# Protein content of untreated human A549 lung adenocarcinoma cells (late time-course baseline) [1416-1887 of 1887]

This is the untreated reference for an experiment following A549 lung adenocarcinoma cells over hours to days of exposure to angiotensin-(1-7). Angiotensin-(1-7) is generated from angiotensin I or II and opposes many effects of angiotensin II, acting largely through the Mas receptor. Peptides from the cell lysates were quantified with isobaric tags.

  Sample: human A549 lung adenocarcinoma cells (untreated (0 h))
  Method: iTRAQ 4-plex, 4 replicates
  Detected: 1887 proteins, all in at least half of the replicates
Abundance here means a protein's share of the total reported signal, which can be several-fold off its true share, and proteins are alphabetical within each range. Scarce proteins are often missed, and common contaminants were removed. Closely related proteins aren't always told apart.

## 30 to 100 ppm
  ABHD14B (Putative protein-lysine deacylase ABHD14B)
  ACADM (Medium-chain specific acyl-CoA dehydrogenase, mitochondrial)
  ADAM10 (Disintegrin and metalloproteinase domain-containing protein 10)
  ADK (Adenosine kinase)
  AFG3L2 (Mitochondrial inner membrane m-AAA protease component AFG3L2)
  AGFG1 (Arf-GAP domain and FG repeat-containing protein 1)
  AGRN (Agrin)
  ALDOC (Fructose-bisphosphate aldolase C)
  AP2A1 (AP-2 complex subunit alpha-1)
  ARPC3 (Actin-related protein 2/3 complex subunit 3)
  ATP5MK (ATP synthase F(0) complex subunit k, mitochondrial)
  ATP6V1C1 (V-type proton ATPase subunit C 1)
  BCAT2 (Branched-chain-amino-acid aminotransferase, mitochondrial)
  CCDC47 (PAT complex subunit CCDC47)
  CCN1 (CCN family member 1)
  CD109 (CD109 antigen)
  CD2AP (CD2-associated protein)
  CETN2/CETN1 (Centrin-2)
  CLPX (ATP-dependent clpX-like chaperone, mitochondrial)
  COX20 (Cytochrome c oxidase assembly protein COX20, mitochondrial)
  COX7A2L (Cytochrome c oxidase subunit 7A2-like, mitochondrial)
  CRK (Adapter molecule crk)
  CSRP2 (Cysteine and glycine-rich protein 2)
  CTBP2 (C-terminal-binding protein 2)
  CTSA (Lysosomal protective protein)
  CTSL/CTSL3P (Procathepsin L)
  DDRGK1 (DDRGK domain-containing protein 1)
  DDX47 (Probable ATP-dependent RNA helicase DDX47)
  DHRS7 (Dehydrogenase/reductase SDR family member 7)
  DIABLO (Diablo IAP-binding mitochondrial protein)
  DNAJA3 (DnaJ homolog subfamily A member 3, mitochondrial)
  DNM2 (Dynamin-2)
  DNTTIP2 (Deoxynucleotidyltransferase terminal-interacting protein 2)
  DUSP3 (Dual specificity protein phosphatase 3)
  EBNA1BP2 (Probable rRNA-processing protein EBP2)
  EBP (3-beta-hydroxysteroid-Delta(8),Delta(7)-isomerase)
  EIF2B1 (Translation initiation factor eIF2B subunit alpha)
  ENAH (Protein enabled homolog)
  ETHE1 (Persulfide dioxygenase ETHE1, mitochondrial)
  EXOSC1 (Exosome complex component CSL4)
  FAH (Fumarylacetoacetase)
  FANCI (Fanconi anemia group I protein)
  FKBP5 (Peptidyl-prolyl cis-trans isomerase FKBP5)
  FLII (Protein flightless-1 homolog)
  FUBP3 (Far upstream element-binding protein 3)
  FXR2 (RNA-binding protein FXR2)
  GALE (UDP-glucose 4-epimerase)
  GBF1 (Golgi-specific brefeldin A-resistance guanine nucleotide exchange factor 1)
  GCLC (Glutamate--cysteine ligase catalytic subunit)
  GIGYF2 (GRB10-interacting GYF protein 2)
  GLRX5 (Glutaredoxin-related protein 5, mitochondrial)
  GPS1 (COP9 signalosome complex subunit 1)
  HEXIM1 (Protein HEXIM1)
  HMBS (Porphobilinogen deaminase)
  HMGA2 (High mobility group protein HMGI-C)
  HMOX2 (Heme oxygenase 2)
  HNRNPLL (Heterogeneous nuclear ribonucleoprotein L-like)
  HSPA4L (Heat shock 70 kDa protein 4L)
  IGFBP4 (Insulin-like growth factor-binding protein 4)
  IKBIP (Inhibitor of nuclear factor kappa-B kinase-interacting protein)
  ILVBL (2-hydroxyacyl-CoA lyase 2)
  IRGQ (Immunity-related GTPase family Q protein)
  JMJD6 (Bifunctional arginine demethylase and lysyl-hydroxylase JMJD6)
  KGD4 (Alpha-ketoglutarate dehydrogenase component 4)
  KIF23 (Kinesin-like protein KIF23)
  LARP1 (La-related protein 1)
  LDLR (Low-density lipoprotein receptor)
  LIG3 (DNA ligase 3)
  MARCKSL1 (MARCKS-related protein)
  MCCC2 (Methylcrotonoyl-CoA carboxylase beta chain, mitochondrial)
  MESD (LRP chaperone MESD)
  METAP1 (Methionine aminopeptidase 1)
  MFGE8 (Lactadherin)
  MMS19 (MMS19 nucleotide excision repair protein homolog)
  MPHOSPH10 (U3 small nucleolar ribonucleoprotein protein MPP10)
  MRPL15 (Large ribosomal subunit protein uL15m)
  MRPL23 (Large ribosomal subunit protein uL23m)
  MRPS12 (Small ribosomal subunit protein uS12m)
  MRPS23 (Small ribosomal subunit protein mS23)
  MSH6 (DNA mismatch repair protein Msh6)
  MTREX (Exosome RNA helicase MTR4)
  MTX2 (Metaxin-2)
  MVD (Diphosphomevalonate decarboxylase)
  MYO1E/MYO1F (Unconventional myosin-Ie)
  NCBP1 (Nuclear cap-binding protein subunit 1)
  NDUFA2 (NADH dehydrogenase [ubiquinone] 1 alpha subcomplex subunit 2)
  NDUFC2 (NADH dehydrogenase [ubiquinone] 1 subunit C2)
  NDUFS8 (NADH dehydrogenase [ubiquinone] iron-sulfur protein 8, mitochondrial)
  NDUFV2 (NADH dehydrogenase [ubiquinone] flavoprotein 2, mitochondrial)
  NENF (Neudesin)
  NIFK (MKI67 FHA domain-interacting nucleolar phosphoprotein)
  NUBP1 (Cytosolic Fe-S cluster assembly factor NUBP1)
  NUBP2 (Cytosolic Fe-S cluster assembly factor NUBP2)
  NUDT5 (ADP-sugar pyrophosphatase)
  NUP50 (Nuclear pore complex protein Nup50)
  NUTF2 (Nuclear transport factor 2)
  NXN (Nucleoredoxin)
  OCIAD2 (OCIA domain-containing protein 2)
  P4HA1 (Prolyl 4-hydroxylase subunit alpha-1)
  PAPSS1 (Bifunctional 3'-phosphoadenosine 5'-phosphosulfate synthase 1)
  PAPSS2 (Bifunctional 3'-phosphoadenosine 5'-phosphosulfate synthase 2)
  PARVA (Alpha-parvin)
  PDHB (Pyruvate dehydrogenase E1 component subunit beta, mitochondrial)
  PGM3 (Phosphoacetylglucosamine mutase)
  PGP (Glycerol-3-phosphate phosphatase)
  PIGS (GPI-anchor transamidase component PIGS)
  PIK3R3 (Phosphatidylinositol 3-kinase regulatory subunit gamma)
  PLSCR1 (Phospholipid scramblase 1)
  PMPCA (Mitochondrial-processing peptidase subunit alpha)
  POLR1C (DNA-directed RNA polymerases I and III subunit RPAC1)
  POLR2A (DNA-directed RNA polymerase II subunit RPB1)
  POLR2B (DNA-directed RNA polymerase II subunit RPB2)
  POLR2E (DNA-directed RNA polymerases I, II, and III subunit RPABC1)
  POTEJ (POTE ankyrin domain family member J)
  PPID (Peptidyl-prolyl cis-trans isomerase D)
  PPME1 (Protein phosphatase methylesterase 1)
  PRKAR1A (cAMP-dependent protein kinase type I-alpha regulatory subunit)
  PRKAR2A (cAMP-dependent protein kinase type II-alpha regulatory subunit)
  PRKCA (Protein kinase C alpha type)
  PRPF3 (U4/U6 small nuclear ribonucleoprotein Prp3)
  PRPF31 (U4/U6 small nuclear ribonucleoprotein Prp31)
  PSAT1 (Phosphoserine aminotransferase)
  PSMD8 (26S proteasome non-ATPase regulatory subunit 8)
  PSME4 (Proteasome activator complex subunit 4)
  QDPR (Dihydropteridine reductase)
  RAB18 (Ras-related protein Rab-18)
  RAB3GAP1 (Rab3 GTPase-activating protein catalytic subunit)
  RAB8A (Ras-related protein Rab-8A)
  RBM28 (RNA-binding protein 28)
  RPL22L1 (Ribosomal protein eL22-like)
  RPS26/RPS26P11 (Small ribosomal subunit protein eS26)
  SARS1 (Serine--tRNA ligase, cytoplasmic)
  SART3 (Spliceosome associated factor 3, U4/U6 recycling protein)
  SDC1 (Syndecan-1)
  SEC23B (Protein transport protein Sec23B)
  SEC61B (Protein transport protein Sec61 subunit beta)
  SEC62 (Translocation protein SEC62)
  SERPINB9 (Serpin B9)
  SFXN3 (Sideroflexin-3)
  SHMT1 (Serine hydroxymethyltransferase, cytosolic)
  SLC25A10 (Mitochondrial dicarboxylate carrier)
  SLC25A22/SLC25A18 (Mitochondrial glutamate carrier 1)
  SLC35A4 (SLC35A4 upstream open reading frame protein)
  SLK (STE20-like serine/threonine-protein kinase)
  SMAP (Small acidic protein)
  SRSF10 (Serine/arginine-rich splicing factor 10)
  SRSF11 (Serine/arginine-rich splicing factor 11)
  SSR4 (Translocon-associated protein subunit delta)
  TBCD (Tubulin-specific chaperone D)
  TBL3 (Transducin beta-like protein 3)
  TKFC (Triokinase/FMN cyclase)
  TMEM43 (Transmembrane protein 43)
  TSC22D1/TSC22D2 (TSC22 domain family protein 1)
  TXLNA (Alpha-taxilin)
  UBA6 (Ubiquitin-like modifier-activating enzyme 6)
  UBR4 (E3 ubiquitin-protein ligase UBR4)
  UBXN1 (UBX domain-containing protein 1)
  UBXN4 (UBX domain-containing protein 4)
  UGGT1 (UDP-glucose:glycoprotein glucosyltransferase 1)
  UGT1A9 (UDP-glucuronosyltransferase 1A9)
  USP39 (Ubiquitin carboxyl-terminal hydrolase 39)
  USP9X (Ubiquitin carboxyl-terminal hydrolase 9X)
  VASP (Vasodilator-stimulated phosphoprotein)
  VPS13C (Intermembrane lipid transfer protein VPS13C)
  VTA1 (Vacuolar protein sorting-associated protein VTA1 homolog)
  XRCC1 (DNA repair protein XRCC1)
  ZC3H15 (Zinc finger CCCH domain-containing protein 15)
  ZC3HAV1 (Zinc finger CCCH-type antiviral protein 1)
  ZNF185 (Zinc finger protein 185)
  ZNF428 (Zinc finger protein 428)

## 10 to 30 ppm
  ABRACL (Costars family protein ABRACL)
  ACACA (Acetyl-CoA carboxylase 1)
  ACAD9 (Complex I assembly factor ACAD9, mitochondrial)
  ACADSB (Short/branched chain specific acyl-CoA dehydrogenase, mitochondrial)
  ADAM9 (Disintegrin and metalloproteinase domain-containing protein 9)
  ADPGK (ADP-dependent glucokinase)
  ADRM1 (Proteasomal ubiquitin receptor ADRM1)
  ALDH4A1 (Delta-1-pyrroline-5-carboxylate dehydrogenase, mitochondrial)
  APOO (MICOS complex subunit MIC26)
  AQR (RNA helicase aquarius)
  ARL3 (ADP-ribosylation factor-like protein 3)
  ARPC5L (Actin-related protein 2/3 complex subunit 5-like protein)
  ATG3 (Ubiquitin-like-conjugating enzyme ATG3)
  ATP5MF (ATP synthase F(0) complex subunit f, mitochondrial)
  ATP6V1H (V-type proton ATPase subunit H)
  BOP1 (Ribosome biogenesis protein BOP1)
  C12orf57 (Protein C10)
  C8orf33 (UPF0488 protein C8orf33)
  CADM1 (Cell adhesion molecule 1)
  CBX1 (Chromobox protein homolog 1)
  CCDC6 (Coiled-coil domain-containing protein 6)
  CCDC9 (Coiled-coil domain-containing protein 9)
  CD38 (ADP-ribosyl cyclase/cyclic ADP-ribose hydrolase 1)
  CD99L2 (CD99 antigen-like protein 2)
  CDC73 (Parafibromin)
  CEBPZ (CCAAT/enhancer-binding protein zeta)
  CENPV (Centromere protein V)
  CHERP (Calcium homeostasis endoplasmic reticulum protein)
  CIRBP (Cold-inducible RNA-binding protein)
  COL18A1 (Collagen alpha-1(XVIII) chain)
  COLGALT1 (Procollagen galactosyltransferase 1)
  COPE (Coatomer subunit epsilon)
  COPS7B (COP9 signalosome complex subunit 7b)
  COPS8 (COP9 signalosome complex subunit 8)
  CPSF1 (Cleavage and polyadenylation specificity factor subunit 1)
  CRKL (Crk-like protein)
  CRLF3 (Cytokine receptor-like factor 3)
  CTNNBL1 (Beta-catenin-like protein 1)
  CTSC (Dipeptidyl peptidase 1)
  CYFIP1 (Cytoplasmic FMR1-interacting protein 1)
  DCTN3 (Dynactin subunit 3)
  DFFA (DNA fragmentation factor subunit alpha)
  DHX29 (ATP-dependent RNA helicase DHX29)
  DHX36 (ATP-dependent DNA/RNA helicase DHX36)
  DHX37 (Probable ATP-dependent RNA helicase DHX37)
  DKK1 (Dickkopf-related protein 1)
  DNM1/DNM3 (Dynamin-1)
  DR1 (Protein Dr1)
  ECI2 (Enoyl-CoA delta isomerase 2)
  EFL1 (Elongation factor-like GTPase 1)
  EIF3E (Eukaryotic translation initiation factor 3 subunit E)
  EIF3M (Eukaryotic translation initiation factor 3 subunit M)
  ELAC2 (Zinc phosphodiesterase ELAC protein 2)
  EMC2 (ER membrane protein complex subunit 2)
  EPS15L1 (Epidermal growth factor receptor substrate 15-like 1)
  ERLIN2 (Erlin-2)
  EXOSC7 (Exosome complex component RRP42)
  FAM50A (Protein FAM50A)
  FIP1L1 (Pre-mRNA 3'-end-processing factor FIP1)
  FLAD1 (FAD synthase)
  GFM1 (Elongation factor G, mitochondrial)
  GIT1 (ARF GTPase-activating protein GIT1)
  GNA13 (Guanine nucleotide-binding protein subunit alpha-13)
  GNAI2 (Guanine nucleotide-binding protein G(i) subunit alpha-2)
  GNE (Bifunctional UDP-N-acetylglucosamine 2-epimerase/N-acetylmannosamine kinase)
  GNPDA1 (Glucosamine-6-phosphate deaminase 1)
  GOLGA4 (Golgin subfamily A member 4)
  GPD2 (Glycerol-3-phosphate dehydrogenase, mitochondrial)
  GSDME (Gasdermin-E)
  GSK3A (Glycogen synthase kinase-3 alpha)
  GTF2F2 (General transcription factor IIF subunit 2)
  GTF3C1 (General transcription factor 3C polypeptide 1)
  HDHD5 (Haloacid dehalogenase-like hydrolase domain-containing 5)
  HERC4 (Probable E3 ubiquitin-protein ligase HERC4)
  HIP1 (Huntingtin-interacting protein 1)
  HLA-C (HLA class I histocompatibility antigen, C alpha chain)
  HNRNPH2 (Heterogeneous nuclear ribonucleoprotein H2)
  HOOK3 (Protein Hook homolog 3)
  HSPA14 (Heat shock 70 kDa protein 14)
  HSPBP1 (Hsp70-binding protein 1)
  HTATIP2 (Protein HTATIP2)
  HTATSF1 (17S U2 SnRNP complex component HTATSF1)
  IAH1 (Isoamyl acetate-hydrolyzing esterase 1 homolog)
  IFI35 (Interferon-induced 35 kDa protein)
  ILK (Scaffold protein ILK)
  IPO9 (Importin-9)
  KIFBP (KIF-binding protein)
  KPNA3 (Importin subunit alpha-4)
  L3HYPDH (Trans-3-hydroxy-L-proline dehydratase)
  LEMD2 (LEM domain-containing protein 2)
  LGMN (Legumain)
  LSM12 (Protein LSM12)
  MACF1 (Microtubule-actin cross-linking factor 1, isoforms 1/2/3/4/5)
  MAGOH/MAGOHB (Protein mago nashi homolog)
  MAGT1 (Dolichyl-diphosphooligosaccharide--protein glycosyltransferase subunit MAGT1)
  MAP2K1 (Dual specificity mitogen-activated protein kinase kinase 1)
  MEAK7 (MTOR-associated protein MEAK7)
  MICU2 (Calcium uptake protein 2, mitochondrial)
  MLPH (Melanophilin)
  MOB1A/MOB1B (MOB kinase activator 1A)
  MRE11 (Double-strand break repair protein MRE11)
  MRPL13 (Large ribosomal subunit protein uL13m)
  MRPL28 (Large ribosomal subunit protein bL28m)
  MRPL37 (Large ribosomal subunit protein mL37)
  MRPL4 (Large ribosomal subunit protein uL4m)
  MRPS27 (Small ribosomal subunit protein mS27)
  MRPS31 (Small ribosomal subunit protein mS31)
  MRPS9 (Small ribosomal subunit protein uS9m)
  MRTO4 (mRNA turnover protein 4 homolog)
  MTHFD2 (Bifunctional methylenetetrahydrofolate dehydrogenase/cyclohydrolase, mitochondrial)
  MYO18A (Unconventional myosin-XVIIIa)
  MYO5A/MYO5C/MYO5B (Unconventional myosin-Va)
  MYO6 (Unconventional myosin-VI)
  NANS (N-acetylneuraminate-9-phosphate synthase)
  NDUFAF2 (NADH dehydrogenase [ubiquinone] 1 alpha subcomplex assembly factor 2)
  NDUFB10 (NADH dehydrogenase [ubiquinone] 1 beta subcomplex subunit 10)
  NDUFS2 (NADH dehydrogenase [ubiquinone] iron-sulfur protein 2, mitochondrial)
  NFU1 (NFU1 iron-sulfur cluster scaffold homolog, mitochondrial)
  NIPBL (Nipped-B-like protein)
  NLRP2 (NACHT, LRR and PYD domains-containing protein 2)
  NOC3L (Nucleolar complex protein 3 homolog)
  NOP16 (Nucleolar protein 16)
  NPC1 (NPC intracellular cholesterol transporter 1)
  NRCAM (Neuronal cell adhesion molecule)
  NRDC (Nardilysin)
  NUFIP2 (FMR1-interacting protein NUFIP2)
  NUP133 (Nuclear pore complex protein Nup133)
  NUP153 (Nuclear pore complex protein Nup153)
  NUP37 (Nucleoporin Nup37)
  NUP88 (Nuclear pore complex protein Nup88)
  OSBP (Oxysterol-binding protein 1)
  PALLD (Palladin)
  PARP4 (Protein mono-ADP-ribosyltransferase PARP4)
  PBK (Lymphokine-activated killer T-cell-originated protein kinase)
  PCMT1 (Protein-L-isoaspartate(D-aspartate) O-methyltransferase)
  PFKL (ATP-dependent 6-phosphofructokinase, liver type)
  PHF5A (PHD finger-like domain-containing protein 5A)
  PHPT1 (14 kDa phosphohistidine phosphatase)
  PIP4K2B (Phosphatidylinositol 5-phosphate 4-kinase type-2 beta)
  PIR (Pirin)
  PLS1 (Plastin-1)
  PML (Protein PML)
  PMPCB (Mitochondrial-processing peptidase subunit beta)
  PNPO (Pyridoxine-5'-phosphate oxidase)
  POFUT1 (GDP-fucose protein O-fucosyltransferase 1)
  POLD1 (DNA polymerase delta catalytic subunit)
  POLDIP2 (Polymerase delta-interacting protein 2)
  POP1 (Ribonucleases P/MRP protein subunit POP1)
  PPIL4 (Peptidyl-prolyl cis-trans isomerase-like 4)
  PPP2R5E (Serine/threonine-protein phosphatase 2A 56 kDa regulatory subunit epsilon isoform)
  PREP (Prolyl endopeptidase)
  PRPF4 (U4/U6 small nuclear ribonucleoprotein Prp4)
  PRRC1 (Protein PRRC1)
  PSMF1 (Proteasome inhibitor PI31 subunit)
  PTGES (Prostaglandin E synthase)
  PTPN11 (Tyrosine-protein phosphatase non-receptor type 11)
  PUS7 (Pseudouridylate synthase 7 homolog)
  RBBP9 (Serine hydrolase RBBP9)
  RBM12B (RNA-binding protein 12B)
  RBM27 (RNA-binding protein 27)
  RELA (Transcription factor p65)
  RIC8A (Chaperone Ric-8A)
  RNF126 (E3 ubiquitin-protein ligase RNF126)
  RPA3 (Replication protein A 14 kDa subunit)
  RPL7L1 (Ribosomal protein uL30-like)
  RRP1B (Ribosomal RNA processing protein 1 homolog B)
  SEC16A (Protein transport protein Sec16A)
  SLC12A2 (Solute carrier family 12 member 2)
  SLC25A11 (Mitochondrial 2-oxoglutarate/malate carrier protein)
  SLC25A6 (ADP/ATP translocase 3)
  SLC38A2 (Sodium-coupled neutral amino acid symporter 2)
  SMARCE1 (SWI/SNF-related matrix-associated actin-dependent regulator of chromatin subfamily E member 1)
  SMYD5 (Protein-lysine N-trimethyltransferase SMYD5)
  SOD2 (Superoxide dismutase [Mn], mitochondrial)
  SRM (Spermidine synthase)
  SRP54 (Signal recognition particle subunit SRP54)
  SRRM1 (Serine/arginine repetitive matrix protein 1)
  STUB1 (E3 ubiquitin-protein ligase CHIP)
  STX8 (Syntaxin-8)
  SUPT5H (Transcription elongation factor SPT5)
  TACO1 (Translational activator of cytochrome c oxidase 1)
  TBCE (Tubulin-specific chaperone E)
  TES (Testin)
  THOC2 (THO complex subunit 2)
  THYN1 (Thymocyte nuclear protein 1)
  TIGAR (Fructose-2,6-bisphosphatase TIGAR)
  TK1 (Thymidine kinase, cytosolic)
  TM9SF2 (Transmembrane 9 superfamily member 2)
  TNPO3 (Transportin-3)
  TOMM22 (Mitochondrial import receptor subunit TOM22 homolog)
  TPP1 (Tripeptidyl-peptidase 1)
  TRIM47 (E3 ubiquitin-protein ligase TRIM47)
  TTI1 (TELO2-interacting protein 1 homolog)
  TTLL12 (Tubulin--tyrosine ligase-like protein 12)
  TUBB2A/TUBB2B (Tubulin beta-2A chain)
  TUBG1/TUBG2 (Tubulin gamma-1 chain)
  TWF2 (Twinfilin-2)
  UBA3 (NEDD8-activating enzyme E1 catalytic subunit)
  UBAP2 (Ubiquitin-associated protein 2)
  UBE2I (SUMO-conjugating enzyme UBC9)
  UBE2K (Ubiquitin-conjugating enzyme E2 K)
  UBE2L6 (Ubiquitin/ISG15-conjugating enzyme E2 L6)
  UBL5 (Ubiquitin-like protein 5)
  UBR5 (E3 ubiquitin-protein ligase UBR5)
  UFC1 (Ubiquitin-fold modifier-conjugating enzyme 1)
  UFL1 (E3 UFM1-protein ligase 1)
  UFM1 (Ubiquitin-fold modifier 1)
  UPP1 (Uridine phosphorylase 1)
  UROD (Uroporphyrinogen decarboxylase)
  USP10 (Ubiquitin carboxyl-terminal hydrolase 10)
  USP15 (Ubiquitin carboxyl-terminal hydrolase 15)
  UTRN (Utrophin)
  VIPAS39 (Spermatogenesis-defective protein 39 homolog)
  VPS26A (Vacuolar protein sorting-associated protein 26A)
  WASHC2C/WASHC2A (WASH complex subunit 2C)
  WDR43 (WD repeat-containing protein 43)
  XPO7 (Exportin-7)
  XPOT (Exportin-T)
  YBX3/YBX2 (Y-box-binding protein 3)

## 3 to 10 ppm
  ACSF2 (Medium-chain acyl-CoA ligase ACSF2, mitochondrial)
  AHCTF1 (Protein ELYS)
  ARFGAP1 (ADP-ribosylation factor GTPase-activating protein 1)
  ARL8B/ARL8A (ADP-ribosylation factor-like protein 8B)
  ASB9 (Ankyrin repeat and SOCS box protein 9)
  B4GALT1 (Beta-1,4-galactosyltransferase 1)
  CCDC86 (Coiled-coil domain-containing protein 86)
  CHP1 (Calcineurin B homologous protein 1)
  CNN3 (Calponin-3)
  CNOT1 (CCR4-NOT transcription complex subunit 1)
  COASY (Bifunctional coenzyme A synthase)
  CORO1B (Coronin-1B)
  CRTAP (Cartilage-associated protein)
  CSK (Tyrosine-protein kinase CSK)
  DAP3 (Small ribosomal subunit protein mS29)
  DDX18 (ATP-dependent RNA helicase DDX18)
  DDX52 (Probable ATP-dependent RNA helicase DDX52)
  DST (Dystonin)
  EMC8 (ER membrane protein complex subunit 8)
  EXOSC3 (Exosome complex component RRP40)
  FADD (FAS-associated death domain protein)
  GNL3 (Guanine nucleotide-binding protein-like 3)
  GTPBP4 (GTP-binding protein 4)
  HAT1 (Histone acetyltransferase type B catalytic subunit)
  HDDC2 (5'-deoxynucleotidase HDDC2)
  HECTD1 (E3 ubiquitin-protein ligase HECTD1)
  HIBADH (3-hydroxyisobutyrate dehydrogenase, mitochondrial)
  IL6ST (Interleukin-6 receptor subunit beta)
  ISOC2 (Isochorismatase domain-containing protein 2)
  ITGA6 (Integrin alpha-6)
  KPNA1 (Importin subunit alpha-5)
  KRR1 (KRR1 small subunit processome component homolog)
  LIG1 (DNA ligase 1)
  LPCAT2 (Lysophosphatidylcholine acyltransferase 2)
  LTV1 (Protein LTV1 homolog)
  LYAR (Cell growth-regulating nucleolar protein)
  MAK16 (Protein MAK16 homolog)
  MAPK1 (Mitogen-activated protein kinase 1)
  MINPP1 (Multiple inositol polyphosphate phosphatase 1)
  MIX23 (Protein MIX23)
  MRC2 (C-type mannose receptor 2)
  MRPL46 (Large ribosomal subunit protein mL46)
  MRPS5 (Small ribosomal subunit protein uS5m)
  MTPAP (Poly(A) RNA polymerase, mitochondrial)
  NAA25 (N-alpha-acetyltransferase 25, NatB auxiliary subunit)
  NAE1 (NEDD8-activating enzyme E1 regulatory subunit)
  NOSIP (Nitric oxide synthase-interacting protein)
  NXF1 (Nuclear RNA export factor 1)
  PABPN1 (Polyadenylate-binding protein 2)
  PARP14 (Protein mono-ADP-ribosyltransferase PARP14)
  PLCD3 (1-phosphatidylinositol 4,5-bisphosphate phosphodiesterase delta-3)
  POLDIP3 (Polymerase delta-interacting protein 3)
  PPM1F (Protein phosphatase 1F)
  PPP3CA/PPP3CB (Protein phosphatase 3 catalytic subunit alpha)
  PRKAA1/PRKAA2 (5'-AMP-activated protein kinase catalytic subunit alpha-1)
  PRXL2A (Peroxiredoxin-like 2A)
  PTCD3 (Small ribosomal subunit protein mS39)
  RAB6C/RAB6D (Ras-related protein Rab-6C)
  RAD21 (Double-strand-break repair protein rad21 homolog)
  RHOA (Transforming protein RhoA)
  SCRIB (Protein scribble homolog)
  SKIC8 (Superkiller complex protein 8)
  SPART (Spartin)
  SURF6 (Surfeit locus protein 6)
  TOP2B (DNA topoisomerase 2-beta)
  TP53BP1 (TP53-binding protein 1)
  UBE2O ((E3-independent) E2 ubiquitin-conjugating enzyme)
  VPS53 (Vacuolar protein sorting-associated protein 53 homolog)
  VTI1B (Vesicle transport through interaction with t-SNAREs homolog 1B)

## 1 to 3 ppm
  ACSF3 (Malonate--CoA ligase ACSF3, mitochondrial)
  ARMT1 (Damage-control phosphatase ARMT1)
  DDX20 (Probable ATP-dependent RNA helicase DDX20)
  EXOSC10 (Exosome complex component 10)
  FKBP11 (Peptidyl-prolyl cis-trans isomerase FKBP11)
  MAPK14 (Mitogen-activated protein kinase 14)
  MRPL1 (Large ribosomal subunit protein uL1m)
  MRPL41 (Large ribosomal subunit protein mL41)
  OAS3 (2'-5'-oligoadenylate synthase 3)
  RPRD1B (Regulation of nuclear pre-mRNA domain-containing protein 1B)
  STX7 (Syntaxin-7)
  TOR1AIP2 (Torsin-1A-interacting protein 2)
  TTC4 (Tetratricopeptide repeat protein 4)
  UTP3 (Something about silencing protein 10)